AMPD3, AMP deaminase in Sus scrofa [A0A286ZPN9]

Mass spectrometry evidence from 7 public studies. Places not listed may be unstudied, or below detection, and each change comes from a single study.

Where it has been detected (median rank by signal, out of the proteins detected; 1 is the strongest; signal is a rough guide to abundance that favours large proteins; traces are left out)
- longissimus dorsi muscle  #540 of 5100 (1 study)
- pituitary gland  #1600 of 6400 (1 study)
- stomach pylorus  #2000 of 3000 (1 study)
- jejunum  #2300 of 3500 (1 study)
- duodenum  #2300 of 3500 (1 study)
- anterior pituitary cells  #3300 of 6400 (1 study)
- pancreatic ductal organoids  #4500 of 8300 (1 study)
- liver  #3800 of 5600 (1 study)

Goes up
- 6 months vs 0 months old, large-body Lijiang pigs, in longissimus dorsi muscle of large-body Lijiang pigs: 8.8-fold (n=3)
- 6 months vs 0 months old, small-body Lijiang pigs, in longissimus dorsi muscle of small-body Lijiang pigs: 6.5-fold (n=3)
- Duchenne muscular dystrophy model (DMD exon 52 deletion) vs wild type, in skeletal muscle (tibialis cranialis) of 3.5-month-old pigs: quantified only in DMD (n=3)